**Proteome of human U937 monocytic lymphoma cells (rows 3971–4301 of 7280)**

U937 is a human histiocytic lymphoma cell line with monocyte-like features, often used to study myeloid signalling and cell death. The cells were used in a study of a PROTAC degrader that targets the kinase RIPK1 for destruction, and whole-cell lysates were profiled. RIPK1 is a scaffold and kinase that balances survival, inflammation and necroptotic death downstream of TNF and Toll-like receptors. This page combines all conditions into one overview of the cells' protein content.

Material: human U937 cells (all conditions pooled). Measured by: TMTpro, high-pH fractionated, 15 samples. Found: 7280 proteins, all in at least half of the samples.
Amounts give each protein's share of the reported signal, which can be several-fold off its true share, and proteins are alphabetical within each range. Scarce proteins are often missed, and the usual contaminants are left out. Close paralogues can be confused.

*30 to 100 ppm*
ACADS (Short-chain specific acyl-CoA dehydrogenase, mitochondrial) [P16219]; ACOT8 (Acyl-coenzyme A thioesterase 8) [O14734]; ACTBL2 (Beta-actin-like protein 2) [Q562R1]; ACYP2 (Acylphosphatase-2) [P14621]; ADAM17 (Disintegrin and metalloproteinase domain-containing protein 17) [P78536]; AFG1L (AFG1-like ATPase) [Q8WV93]; AGAP3 (Arf-GAP with GTPase, ANK repeat and PH domain-containing protein 3) [Q96P47]; AGGF1 (Angiogenic factor with G patch and FHA domains 1) [Q8N302]; AKR1C3 (Aldo-keto reductase family 1 member C3) [P42330]; ALG5 (Dolichyl-phosphate beta-glucosyltransferase) [Q9Y673]; ANAPC4 (Anaphase-promoting complex subunit 4) [Q9UJX5]; ANKZF1 (tRNA endonuclease ANKZF1) [Q9H8Y5]; ARF6 (ADP-ribosylation factor 6) [P62330]; ARHGAP12 (Rho GTPase-activating protein 12) [Q8IWW6]; ARHGAP32 (Rho GTPase-activating protein 32) [A7KAX9]; ARID4A (AT-rich interactive domain-containing protein 4A) [P29374]; ARL2 (ADP-ribosylation factor-like protein 2) [P36404]; ARL6IP4 (ADP-ribosylation factor-like protein 6-interacting protein 4) [Q66PJ3]; ARMC1 (Armadillo repeat-containing protein 1) [Q9NVT9]; ARPP19 (cAMP-regulated phosphoprotein 19) [P56211]; ASXL2 (Putative Polycomb group protein ASXL2) [Q76L83]; ATOX1 (Copper transport protein ATOX1) [O00244]; ATP5ME (ATP synthase F(0) complex subunit e, mitochondrial) [P56385]; ATXN3 (Ataxin-3) [P54252]; AURKB (Aurora kinase B) [Q96GD4]; BAG1 (BAG family molecular chaperone regulator 1) [Q99933]; BAG5 (BAG family molecular chaperone regulator 5) [Q9UL15].
BCKDK (Branched-chain alpha-ketoacid dehydrogenase kinase) [O14874]; BCORL1 (BCL-6 corepressor-like protein 1) [Q5H9F3]; BRD1 (Bromodomain-containing protein 1) [O95696]; BUB1 (Mitotic checkpoint serine/threonine-protein kinase BUB1) [O43683]; C15orf39 (Uncharacterized protein C15orf39) [Q6ZRI6]; C1D (Nuclear nucleic acid-binding protein C1D) [Q13901]; C1orf52 (UPF0690 protein C1orf52) [Q8N6N3]; C3orf38 (Uncharacterized protein C3orf38) [Q5JPI3]; C5orf24 (UPF0461 protein C5orf24) [Q7Z6I8]; CASC3 (Protein CASC3) [O15234]; CASP3 (Caspase-3) [P42574]; CASP7 (Caspase-7) [P55210]; CBLL1 (E3 ubiquitin-protein ligase Hakai) [Q75N03]; CCDC134 (Coiled-coil domain-containing protein 134) [Q9H6E4]; CCDC90B (Coiled-coil domain-containing protein 90B, mitochondrial) [Q9GZT6]; CCNA2 (Cyclin-A2) [P20248]; CCND3 (G1/S-specific cyclin-D3) [P30281]; CCNDBP1 (Cyclin-D1-binding protein 1) [O95273]; CD46 (Membrane cofactor protein) [P15529]; CD48 (CD48 antigen) [P09326]; CDA (Cytidine deaminase) [P32320]; CDC45 (Cell division control protein 45 homolog) [O75419]; CDCA3 (Cell division cycle-associated protein 3) [Q99618]; CDK5RAP2 (CDK5 regulatory subunit-associated protein 2) [Q96SN8]; CDK9 (Cyclin-dependent kinase 9) [P50750]; CDKN1B (Cyclin-dependent kinase inhibitor 1B) [P46527]; CENPI (Centromere protein I) [Q92674].
CEP250 (Centrosome-associated protein CEP250) [Q9BV73]; CEP97 (Centrosomal protein of 97 kDa) [Q8IW35]; CHCHD5 (Coiled-coil-helix-coiled-coil-helix domain-containing protein 5) [Q9BSY4]; CLASRP (CLK4-associating serine/arginine rich protein) [Q8N2M8]; CMC1 (COX assembly mitochondrial protein homolog) [Q7Z7K0]; CNNM3 (Metal transporter CNNM3) [Q8NE01]; COMMD5 (COMM domain-containing protein 5) [Q9GZQ3]; COMMD7 (COMM domain-containing protein 7) [Q86VX2]; COX19 (Cytochrome c oxidase assembly protein COX19) [Q49B96]; CRLF3 (Cytokine receptor-like factor 3) [Q8IUI8]; CTSH (Pro-cathepsin H) [P09668]; CWC25 (Pre-mRNA-splicing factor CWC25 homolog) [Q9NXE8]; CXXC1 (CXXC-type zinc finger protein 1) [Q9P0U4]; DCAKD (Dephospho-CoA kinase domain-containing protein) [Q8WVC6]; DCP1A (mRNA-decapping enzyme 1A) [Q9NPI6]; DCP2 (m7GpppN-mRNA hydrolase) [Q8IU60]; DCTN6 (Dynactin subunit 6) [O00399]; DDX19B (ATP-dependent RNA helicase DDX19B) [Q9UMR2]; DNAJB12 (DnaJ homolog subfamily B member 12) [Q9NXW2]; DNMBP (Dynamin-binding protein) [Q6XZF7]; DPH5 (Diphthine methyl ester synthase) [Q9H2P9]; DUSP12 (Dual specificity protein phosphatase 12) [Q9UNI6]; ECSIT (Evolutionarily conserved signaling intermediate in Toll pathway, mitochondrial) [Q9BQ95]; ELP6 (Elongator complex protein 6) [Q0PNE2]; EMC10 (ER membrane protein complex subunit 10) [Q5UCC4]; EMC4 (ER membrane protein complex subunit 4) [Q5J8M3]; ENO2 (Gamma-enolase) [P09104].
ESCO2 (N-acetyltransferase ESCO2) [Q56NI9]; ESPL1 (Separin) [Q14674]; ESS2 (Splicing factor ESS-2 homolog) [Q96DF8]; FAM118B (Protein FAM118B) [Q9BPY3]; FAM210A (Protein FAM210A) [Q96ND0]; FBXL18 (F-box/LRR-repeat protein 18) [Q96ME1]; FBXO45 (F-box/SPRY domain-containing protein 1) [P0C2W1]; FBXO5 (F-box only protein 5) [Q9UKT4]; FBXO6 (F-box only protein 6) [Q9NRD1]; FIS1 (Mitochondrial fission 1 protein) [Q9Y3D6]; FNTA (Protein farnesyltransferase/geranylgeranyltransferase type-1 subunit alpha) [P49354]; FXN (Frataxin, mitochondrial) [Q16595]; GADD45GIP1 (Large ribosomal subunit protein mL64) [Q8TAE8]; GATB (Glutamyl-tRNA(Gln) amidotransferase subunit B, mitochondrial) [O75879]; GCSH (Glycine cleavage system H protein, mitochondrial) [P23434]; GINS2 (DNA replication complex GINS protein PSF2) [Q9Y248]; GMEB1 (Glucocorticoid modulatory element-binding protein 1) [Q9Y692]; GMPPB (Mannose-1-phosphate guanylyltransferase catalytic subunit beta) [Q9Y5P6]; GNB1L (Guanine nucleotide-binding protein subunit beta-like protein 1) [Q9BYB4]; GNG7 (Guanine nucleotide-binding protein G(I)/G(S)/G(O) subunit gamma-7) [O60262]; GNPNAT1 (Glucosamine 6-phosphate N-acetyltransferase) [Q96EK6]; GON7 (EKC/KEOPS complex subunit GON7) [Q9BXV9]; GORASP2 (Golgi reassembly-stacking protein 2) [Q9H8Y8]; GPS2 (G protein pathway suppressor 2) [Q13227]; GSK3A (Glycogen synthase kinase-3 alpha) [P49840]; GTF2H1 (General transcription factor IIH subunit 1) [P32780]; GTF2H2 (General transcription factor IIH subunit 2) [Q13888].
HDAC6 (Protein deacetylase HDAC6) [Q9UBN7]; HDHD2 (Haloacid dehalogenase-like hydrolase domain-containing protein 2) [Q9H0R4]; HECTD4 (Probable E3 ubiquitin-protein ligase HECTD4) [Q9Y4D8]; HIF1AN (Hypoxia-inducible factor 1-alpha inhibitor) [Q9NWT6]; HIKESHI (Protein Hikeshi) [Q53FT3]; HINT2 (Adenosine 5'-monophosphoramidase HINT2) [Q9BX68]; HIRA (Protein HIRA) [P54198]; HMG20B (SWI/SNF-related matrix-associated actin-dependent regulator of chromatin subfamily E member 1-related) [Q9P0W2]; HSP90AB2P (Putative heat shock protein HSP 90-beta 2) [Q58FF8]; HSPA2 (Heat shock-related 70 kDa protein 2) [P54652]; HTRA2 (Serine protease HTRA2, mitochondrial) [O43464]; ICE2 (Little elongation complex subunit 2) [Q659A1]; INSR (Insulin receptor) [P06213]; INTS6 (Integrator complex subunit 6) [Q9UL03]; ITPKA (Inositol-trisphosphate 3-kinase A) [P23677]; JADE2 (E3 ubiquitin-protein ligase Jade-2) [Q9NQC1]; JMJD6 (Bifunctional arginine demethylase and lysyl-hydroxylase JMJD6) [Q6NYC1]; KANSL3 (KAT8 regulatory NSL complex subunit 3) [Q9P2N6]; KATNB1 (Katanin p80 WD40 repeat-containing subunit B1) [Q9BVA0]; KPNA3 (Importin subunit alpha-4) [O00505]; LGALS3 (Galectin-3) [P17931]; LMBRD2 (G-protein coupled receptor-associated protein LMBRD2) [Q68DH5]; LONP2 (Lon protease homolog 2, peroxisomal) [Q86WA8]; LRRC57 (Leucine-rich repeat-containing protein 57) [Q8N9N7]; LYRM7 (Complex III assembly factor LYRM7) [Q5U5X0]; LYSMD2 (LysM and putative peptidoglycan-binding domain-containing protein 2) [Q8IV50]; MACO1 (Macoilin) [Q8N5G2].
MALT1 (Mucosa-associated lymphoid tissue lymphoma translocation protein 1) [Q9UDY8]; MAP3K5 (Mitogen-activated protein kinase kinase kinase 5) [Q99683]; MAPK12 (Mitogen-activated protein kinase 12) [P53778]; MAPT (Microtubule-associated protein tau) [P10636]; MARK3 (MAP/microtubule affinity-regulating kinase 3) [P27448]; MAX (Protein max) [P61244]; MBD4 (Methyl-CpG-binding domain protein 4) [O95243]; MCAT (Malonyl-CoA-acyl carrier protein transacylase, mitochondrial) [Q8IVS2]; MCFD2 (Multiple coagulation factor deficiency protein 2) [Q8NI22]; MEAF6 (Chromatin modification-related protein MEAF6) [Q9HAF1]; MED15 (Mediator of RNA polymerase II transcription subunit 15) [Q96RN5]; MEF2C (Myocyte-specific enhancer factor 2C) [Q06413]; MEIS1 (Homeobox protein Meis1) [O00470]; METTL26 (Methyltransferase-like 26) [Q96S19]; MGAT1 (Alpha-1,3-mannosyl-glycoprotein 2-beta-N-acetylglucosaminyltransferase) [P26572]; Mgu (Uroporphyrinogen-III synthase) [P10746]; MICU2 (Calcium uptake protein 2, mitochondrial) [Q8IYU8]; MIDEAS (Mitotic deacetylase-associated SANT domain protein) [Q6PJG2]; MINK1 (Misshapen-like kinase 1) [Q8N4C8]; MLYCD (Malonyl-CoA decarboxylase, mitochondrial) [O95822]; MMS22L (Protein MMS22-like) [Q6ZRQ5]; MMTAG2 (Multiple myeloma tumor-associated protein 2) [Q9BU76]; MND1 (Meiotic nuclear division protein 1 homolog) [Q9BWT6]; MOB3A (MOB kinase activator 3A) [Q96BX8]; MRPL14 (Large ribosomal subunit protein uL14m) [Q6P1L8]; MRPL16 (Large ribosomal subunit protein uL16m) [Q9NX20]; MRPL21 (Large ribosomal subunit protein bL21m) [Q7Z2W9].
MRPL27 (Large ribosomal subunit protein bL27m) [Q9P0M9]; MRPL30 (Large ribosomal subunit protein uL30m) [Q8TCC3]; MRPL35 (Large ribosomal subunit protein bL35m) [Q9NZE8]; MRPL4 (Large ribosomal subunit protein uL4m) [Q9BYD3]; MRPL41 (Large ribosomal subunit protein mL41) [Q8IXM3]; MRPS26 (Small ribosomal subunit protein mS26) [Q9BYN8]; MRPS28 (Small ribosomal subunit protein bS1m) [Q9Y2Q9]; MSTO1 (Protein misato homolog 1) [Q9BUK6]; MTHFR (Methylenetetrahydrofolate reductase (NADPH)) [P42898]; MTMR9 (Myotubularin-related protein 9) [Q96QG7]; MTRES1 (Mitochondrial transcription rescue factor 1) [Q9P0P8]; N4BP1 (NEDD4-binding protein 1) [O75113]; NAGA (Alpha-N-acetylgalactosaminidase) [P17050]; NCAPH2 (Condensin-2 complex subunit H2) [Q6IBW4]; NDUFA13 (NADH dehydrogenase [ubiquinone] 1 alpha subcomplex subunit 13) [Q9P0J0]; NDUFA7 (NADH dehydrogenase [ubiquinone] 1 alpha subcomplex subunit 7) [O95182]; NDUFAB1 (Acyl carrier protein, mitochondrial) [O14561]; NDUFAF3 (NADH dehydrogenase [ubiquinone] 1 alpha subcomplex assembly factor 3) [Q9BU61]; NDUFB4 (NADH dehydrogenase [ubiquinone] 1 beta subcomplex subunit 4) [O95168]; NDUFB7 (NADH dehydrogenase [ubiquinone] 1 beta subcomplex subunit 7) [P17568]; NFKB2 (Nuclear factor NF-kappa-B p100 subunit) [Q00653]; NFKBIE (NF-kappa-B inhibitor epsilon) [O00221]; NFYC (Nuclear transcription factor Y subunit gamma) [Q13952]; NIBAN2 (Protein Niban 2) [Q96TA1]; NIN (Ninein) [Q8N4C6]; NMNAT3 (Nicotinamide/nicotinic acid mononucleotide adenylyltransferase 3) [Q96T66]; NOL9 (Polynucleotide 5'-hydroxyl-kinase NOL9) [Q5SY16].
NQO1 (NAD(P)H dehydrogenase [quinone] 1) [P15559]; NR3C1 (Glucocorticoid receptor) [P04150]; NUBP2 (Cytosolic Fe-S cluster assembly factor NUBP2) [Q9Y5Y2]; NUDT16 (U8 snoRNA-decapping enzyme) [Q96DE0]; NUDT19 (Acyl-coenzyme A diphosphatase NUDT19) [A8MXV4]; NUDT3 (Diphosphoinositol polyphosphate phosphohydrolase 1) [O95989]; ORC6 (Origin recognition complex subunit 6) [Q9Y5N6]; OSBPL11 (Oxysterol-binding protein-related protein 11) [Q9BXB4]; PALLD (Palladin) [Q8WX93]; PAM16 (Mitochondrial import inner membrane translocase subunit TIM16) [Q9Y3D7]; PBX2 (Pre-B-cell leukemia transcription factor 2) [P40425]; PCTP (Phosphatidylcholine transfer protein) [Q9UKL6]; PDCD2L (Programmed cell death protein 2-like) [Q9BRP1]; PDXP (Chronophin) [Q96GD0]; PET100 (Protein PET100 homolog, mitochondrial) [P0DJ07]; PEX1 (Peroxisomal ATPase PEX1) [O43933]; PEX5 (Peroxisomal targeting signal 1 receptor) [P50542]; PHAX (Phosphorylated adapter RNA export protein) [Q9H814]; PHYH (Phytanoyl-CoA dioxygenase, peroxisomal) [O14832]; PIP4K2A (Phosphatidylinositol 5-phosphate 4-kinase type-2 alpha) [P48426]; PIP4K2C (Phosphatidylinositol 5-phosphate 4-kinase type-2 gamma) [Q8TBX8]; PLA2G15 (Lysosomal phospholipase A and acyltransferase) [Q8NCC3]; PNPLA6 (Patatin-like phospholipase domain-containing protein 6) [Q8IY17]; PNPO (Pyridoxine-5'-phosphate oxidase) [Q9NVS9]; PODXL (Podocalyxin) [O00592]; POLR3D (DNA-directed RNA polymerase III subunit RPC4) [P05423]; PPP2CA (Serine/threonine-protein phosphatase 2A catalytic subunit alpha isoform) [P67775].
PPP4C (Serine/threonine-protein phosphatase 4 catalytic subunit) [P60510]; PPP6R2 (Serine/threonine-protein phosphatase 6 regulatory subunit 2) [O75170]; PRKAB1 (5'-AMP-activated protein kinase subunit beta-1) [Q9Y478]; PRKCQ (Protein kinase C theta type) [Q04759]; PRR11 (Proline-rich protein 11) [Q96HE9]; PRRC2B (Protein PRRC2B) [Q5JSZ5]; PTGS1 (Prostaglandin G/H synthase 1) [P23219]; PXK (PX domain-containing protein kinase-like protein) [Q7Z7A4]; QRSL1 (Glutamyl-tRNA(Gln) amidotransferase subunit A, mitochondrial) [Q9H0R6]; QSER1 (Glutamine and serine-rich protein 1) [Q2KHR3]; RAB37 (Ras-related protein Rab-37) [Q96AX2]; RAB9A (Ras-related protein Rab-9A) [P51151]; RAD51 (DNA repair protein RAD51 homolog 1) [Q06609]; RALB (Ras-related protein Ral-B) [P11234]; RALGAPB (Ral GTPase-activating protein subunit beta) [Q86X10]; RBM3 (RNA-binding protein 3) [P98179]; RBM42 (RNA-binding protein 42) [Q9BTD8]; RBSN (Rabenosyn-5) [Q9H1K0]; RCOR3 (REST corepressor 3) [Q9P2K3]; RECQL5 (ATP-dependent DNA helicase Q5) [O94762]; RFX5 (DNA-binding protein RFX5) [P48382]; RIOK3 (Serine/threonine-protein kinase RIO3) [O14730]; RMND1 (Required for meiotic nuclear division protein 1 homolog) [Q9NWS8]; RNASEH2C (Ribonuclease H2 subunit C) [Q8TDP1]; RNASEL (2-5A-dependent ribonuclease) [Q05823]; RNF5 (E3 ubiquitin-protein ligase RNF5) [Q99942]; RPL22L1 (Ribosomal protein eL22-like) [Q6P5R6].
RPS19BP1 (Active regulator of SIRT1) [Q86WX3]; RPS6KB1 (Ribosomal protein S6 kinase beta-1) [P23443]; RTN1 (Reticulon-1) [Q16799]; RWDD4 (RWD domain-containing protein 4) [Q6NW29]; SAMSN1 (SAM domain-containing protein SAMSN-1) [Q9NSI8]; SASS6 (Spindle assembly abnormal protein 6 homolog) [Q6UVJ0]; SCAMP2 (Secretory carrier-associated membrane protein 2) [O15127]; SCCPDH (Saccharopine dehydrogenase-like oxidoreductase) [Q8NBX0]; SDHAF2 (Succinate dehydrogenase assembly factor 2, mitochondrial) [Q9NX18]; SELENOF (Selenoprotein F) [O60613]; SENP3 (Sentrin-specific protease 3) [Q9H4L4]; SFXN2 (Sideroflexin-2) [Q96NB2]; SHCBP1 (SHC SH2 domain-binding protein 1) [Q8NEM2]; SKA2 (Spindle and kinetochore-associated protein 2) [Q8WVK7]; SLC25A40 (Mitochondrial glutathione transporter SLC25A40) [Q8TBP6]; SLC25A46 (Mitochondrial outer membrane protein SLC25A46) [Q96AG3]; SLC2A1 (Solute carrier family 2, facilitated glucose transporter member 1) [P11166]; SLC2A5 (Solute carrier family 2, facilitated glucose transporter member 5) [P22732]; SLC30A9 (Proton-coupled zinc antiporter SLC30A9, mitochondrial) [Q6PML9]; SLC35B2 (Adenosine 3'-phospho 5'-phosphosulfate transporter 1) [Q8TB61]; SLC7A6OS (Probable RNA polymerase II nuclear localization protein SLC7A6OS) [Q96CW6]; SMAD2 (Mothers against decapentaplegic homolog 2) [Q15796]; SMG6 (Telomerase-binding protein EST1A) [Q86US8]; SMYD5 (Protein-lysine N-trimethyltransferase SMYD5) [Q6GMV2]; SNIP1 (Smad nuclear-interacting protein 1) [Q8TAD8]; SNX15 (Sorting nexin-15) [Q9NRS6]; SOS1 (Son of sevenless homolog 1) [Q07889].
SPATS2 (Spermatogenesis-associated serine-rich protein 2) [Q86XZ4]; SPDL1 (Protein Spindly) [Q96EA4]; SPECC1 (Cytospin-B) [Q5M775]; SQSTM1 (Sequestosome-1) [Q13501]; SRCAP (Helicase SRCAP) [Q6ZRS2]; SSU72 (RNA polymerase II subunit A C-terminal domain phosphatase SSU72) [Q9NP77]; STARD3NL (STARD3 N-terminal-like protein) [O95772]; STIM2 (Stromal interaction molecule 2) [Q9P246]; STRIP1 (Striatin-interacting protein 1) [Q5VSL9]; STRN4 (Striatin-4) [Q9NRL3]; SUDS3 (Sin3 histone deacetylase corepressor complex component SDS3) [Q9H7L9]; SUMO1 (Small ubiquitin-related modifier 1) [P63165]; SURF4 (Surfeit locus protein 4) [O15260]; TARBP1 (tRNA (guanosine(18)-2'-O)-methyltransferase TARBP1) [Q13395]; TBC1D24 (TBC1 domain family member 24) [Q9ULP9]; TCF12 (Transcription factor 12) [Q99081]; TCF3 (Transcription factor E2-alpha) [P15923]; THEM4 (Acyl-coenzyme A thioesterase THEM4) [Q5T1C6]; TMED4 (Transmembrane emp24 domain-containing protein 4) [Q7Z7H5]; TMED7 (Transmembrane emp24 domain-containing protein 7) [Q9Y3B3]; TMEM165 (Putative divalent cation/proton antiporter TMEM165) [Q9HC07]; TMEM87A (Transmembrane protein 87A) [Q8NBN3]; TMX4 (Thioredoxin-related transmembrane protein 4) [Q9H1E5]; TNIP1 (TNFAIP3-interacting protein 1) [Q15025]; TNRC18 (Trinucleotide repeat-containing gene 18 protein) [O15417]; TOLLIP (Toll-interacting protein) [Q9H0E2]; TOMM20 (Mitochondrial import receptor subunit TOM20 homolog) [Q15388].
TOMM22 (Mitochondrial import receptor subunit TOM22 homolog) [Q9NS69]; TOP3A (DNA topoisomerase 3-alpha) [Q13472]; TP53RK (EKC/KEOPS complex subunit TP53RK) [Q96S44]; TPM1 (Tropomyosin alpha-1 chain) [P09493]; TRAF2 (TNF receptor-associated factor 2) [Q12933]; TRAPPC13 (Trafficking protein particle complex subunit 13) [A5PLN9]; TRIM22 (E3 ubiquitin-protein ligase TRIM22) [Q8IYM9]; TRIM27 (Zinc finger protein RFP) [P14373]; TRIM65 (E3 ubiquitin-protein ligase TRIM65) [Q6PJ69]; TRMT11 (tRNA (guanine(10)-N(2))-methyltransferase TRMT11) [Q7Z4G4]; TRUB1 (Pseudouridylate synthase TRUB1) [Q8WWH5]; TSEN34 (tRNA-splicing endonuclease subunit Sen34) [Q9BSV6]; TTI1 (TELO2-interacting protein 1 homolog) [O43156]; TXNL4A (Thioredoxin-like protein 4A) [P83876]; UBE2H (Ubiquitin-conjugating enzyme E2 H) [P62256]; UBXN6 (UBX domain-containing protein 6) [Q9BZV1]; UNC13B (Protein unc-13 homolog B) [O14795]; UVRAG (UV radiation resistance-associated gene protein) [Q9P2Y5]; VKORC1 (Vitamin K epoxide reductase complex subunit 1) [Q9BQB6]; VPS41 (Vacuolar protein sorting-associated protein 41 homolog) [P49754]; WBP4 (WW domain-binding protein 4) [O75554]; WDCP (WD repeat and coiled-coil-containing protein) [Q9H6R7]; WDFY1 (WD repeat and FYVE domain-containing protein 1) [Q8IWB7]; WIPI2 (WD repeat domain phosphoinositide-interacting protein 2) [Q9Y4P8]; ZBTB11 (Zinc finger and BTB domain-containing protein 11) [O95625]; ZC3H7B (Zinc finger CCCH domain-containing protein 7B) [Q9UGR2]; ZDHHC13 (Palmitoyltransferase ZDHHC13) [Q8IUH4].
ZFAND2B (AN1-type zinc finger protein 2B) [Q8WV99]; ZFAND3 (AN1-type zinc finger protein 3) [Q9H8U3]; ZFX (Zinc finger X-chromosomal protein) [P17010]; ZKSCAN1 (Zinc finger protein with KRAB and SCAN domains 1) [P17029]; ZNF106 (Zinc finger protein 106) [Q9H2Y7]; ZNF346 (Zinc finger protein 346) [Q9UL40]; ZNF768 (Zinc finger protein 768) [Q9H5H4].